**AKAP13 – A kinase (PRKA) anchor protein 13, Sus scrofa [F1SCI4]**

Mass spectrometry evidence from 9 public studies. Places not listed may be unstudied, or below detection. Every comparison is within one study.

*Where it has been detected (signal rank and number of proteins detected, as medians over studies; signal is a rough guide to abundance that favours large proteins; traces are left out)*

* left ventricle	rank 2600 of 5000 (1 study)
* cecum	rank 2200 of 3500 (1 study)
* pancreas	rank 3000 of 6500 (2 studies, 2600 to 3400)
* right atrium	rank 2800 of 5200 (1 study)
* lung	rank 2800 of 4600 (1 study)
* left atrium	rank 3000 of 5200 (1 study)
* right ventricle	rank 3100 of 5000 (1 study)
* pancreatic ductal organoids	rank 4000 of 8300 (1 study)
* pituitary gland	rank 3600 of 6400 (1 study)
* lung	rank 3700 of 6100 (1 study)
* anterior pituitary cells	rank 4300 of 6400 (1 study)